## Stim1 Stromal interaction molecule 1 in Rattus norvegicus

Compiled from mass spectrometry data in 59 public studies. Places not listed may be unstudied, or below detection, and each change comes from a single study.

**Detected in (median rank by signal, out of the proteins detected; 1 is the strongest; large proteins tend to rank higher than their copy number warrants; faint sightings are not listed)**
Sertoli cells	rank 360 of 4400 (1 study)
blood	rank 200 of 1400 (1 study)
submandibular gland	rank 530 of 4700 (1 study)
spermatocytes	rank 540 of 4300 (1 study)
prostate	rank 690 of 3900 (1 study)
spermatids	rank 830 of 4200 (1 study)
skeletal muscle	rank 730 of 2600 (2 studies, 630 to 830)
spleen	rank 850 of 2600 (1 study)
thymus	rank 1000 of 3800 (1 study)
testis	rank 960 of 3000 (4 studies, 860 to 1100)
R28 cells	rank 1100 of 4200 (1 study)
neurointermediate lobe of pituitary	rank 1500 of 7400 (2 studies, 1400 to 1600)
INS-1E cells	rank 1800 of 10000 (1 study)
glomerulus	rank 1600 of 6200 (1 study)
kidney tubules	rank 1600 of 5900 (1 study)
INS-1 cells	rank 1500 of 5000 (1 study)
nucleus accumbens	rank 1800 of 5900 (2 studies, 590 to 3000)
C6 cells	rank 850 of 1300 (1 study)
heart	rank 1700 of 5300 (4 studies, 1000 to 3500)
muscle	rank 900 of 1400 (1 study)
cerebellum molecular layer	rank 1700 of 5100 (1 study)
NR8383 cells	rank 1900 of 6000 (1 study)
INS-1 832/13 cells	rank 1400 of 3200 (1 study)
cultured neuronal cells	rank 2100 of 6300 (1 study)
lung	rank 2000 of 5100 (3 studies, 1400 to 2300)
frontal cortex	rank 2200 of 6700 (1 study)
bone marrow mesenchymal stromal cells	rank 2400 of 7300 (1 study)
liver	rank 1700 of 3400 (9 studies, middle half 1300 to 1800)
cerebellar white matter	rank 2100 of 4900 (1 study)
cardiomyocytes	rank 2100 of 4700 (2 studies, 1500 to 2700)
left ventricle	rank 2300 of 5400 (1 study)
left atrium	rank 2400 of 5600 (1 study)
medial amygdala	rank 2200 of 4500 (1 study)
lateral septum	rank 2000 of 3800 (1 study)
right atrium	rank 2500 of 5700 (1 study)
brain	rank 2100 of 3900 (3 studies, 1800 to 2500)
spinal cord	rank 2500 of 5500 (4 studies, 2000 to 3300)
right ventricle	rank 2500 of 5300 (1 study)
atrial cardiomyocytes	rank 2300 of 4400 (1 study)
kidney	rank 3100 of 7300 (3 studies, 3000 to 3400)
oligodendrocyte precursor cells	rank 2200 of 3400 (1 study)
RCS cells	rank 2200 of 3400 (1 study)
cerebral cortex	rank 2400 of 3900 (1 study)
hippocampus	rank 3000 of 5600 (5 studies, 1400 to 3300)
trigeminal ganglion	rank 2900 of 4800 (1 study)
medial prefrontal cortex	rank 3000 of 4500 (1 study)

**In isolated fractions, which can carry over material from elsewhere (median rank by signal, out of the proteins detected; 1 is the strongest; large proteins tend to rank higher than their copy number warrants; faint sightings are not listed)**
INS-1E cells, membranes	rank 1000 of 9300 (1 study)
liver, microsomes	rank 1200 of 5400 (1 study)
frontal cortex, synaptosomes	rank 1800 of 6700 (1 study)
INS-1E cells, nucleus	rank 2800 of 9300 (1 study)

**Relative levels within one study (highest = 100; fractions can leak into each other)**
skeletal muscle 100, testis 76, spleen 63, liver 33, down to kidney 11
skeletal muscle 100, testis 71, lung 31, kidney 13
fractions of INS-1E cells: membranes 100, whole 49, nucleus 24

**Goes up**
7-day myotubes vs undifferentiated myoblasts [membrane-enriched fraction of rat L6 myoblast cell line differentiated into myotubes]: 1.6-fold (n=3)
Tbx18 transduction vs GFP transduction [neonatal rat ventricular myocytes in culture]: 1.8-fold (n=5)

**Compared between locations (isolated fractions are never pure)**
defect callus with scaffold vs contralateral bone, diabetic rats, 21 days [femoral bone tissue of rats]: 1.6-fold higher (n=4)
membrane fraction vs total lysate [Rattus norvegicus INS-1E cells]: 1.6-fold higher (n=3)
nucleus vs total lysate [Rattus norvegicus INS-1E cells]: 2-fold lower (n=3)
kidney vs lung [Rattus norvegicus]: 2.1-fold lower (n=8, technical repeats)
lung vs kidney [Rattus norvegicus]: 2.3-fold higher (n=4)
skeletal muscle vs liver, both fresh frozen [Rattus norvegicus]: 2.8-fold higher (n=4)
skeletal muscle vs heart [Rattus norvegicus]: 8.1-fold higher (n=8, technical repeats)
leg muscle vs kidney [Rattus norvegicus]: 8.6-fold higher (n=4)
testis vs liver, both fresh frozen [Rattus norvegicus]: 3.2-fold higher (n=4)
testis vs kidney [Rattus norvegicus]: 5.7-fold higher (n=4)
testis vs liver [Rattus norvegicus]: 2.1-fold higher (n=3)

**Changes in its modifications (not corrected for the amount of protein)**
S257 phosphorylation (P84903): berberine vs untreated [differentiated rat L6 myotubes]: 4-fold higher (n=4)
S257 phosphorylation (P84903): DNP vs untreated [differentiated rat L6 myotubes]: 8.5-fold higher (n=4)
S257 phosphorylation (P84903): aripiprazole vs untreated [differentiated rat L6 myotubes]: 15-fold higher (n=4)
S257 phosphorylation (P84903): AICAR and A-769662 vs untreated [differentiated rat L6 myotubes]: 7.2-fold higher (n=3)
S257 phosphorylation (P84903): hyperosmotic stress vs untreated [differentiated rat L6 myotubes]: 2.4-fold higher (n=3)
S512 phosphorylation (P84903): thapsigargin vs untreated [differentiated rat L6 myotubes]: 1.7-fold higher (n=4)
S519 phosphorylation (P84903): DNP vs untreated [differentiated rat L6 myotubes]: 1.7-fold higher (n=4)
S519 phosphorylation (P84903): aripiprazole vs untreated [differentiated rat L6 myotubes]: 2.1-fold higher (n=4)
S521 phosphorylation (P84903): DNP vs untreated [differentiated rat L6 myotubes]: 2.1-fold higher (n=4)
S521 phosphorylation (P84903): aripiprazole vs untreated [differentiated rat L6 myotubes]: 2.6-fold higher (n=4)
S521 phosphorylation (P84903): AICAR and A-769662 vs untreated [differentiated rat L6 myotubes]: 2.1-fold higher (n=3)
S660 phosphorylation (P84903): DNP vs untreated [differentiated rat L6 myotubes]: 2.1-fold lower (n=4)
S660 phosphorylation (P84903): aripiprazole vs untreated [differentiated rat L6 myotubes]: 2.1-fold lower (n=4)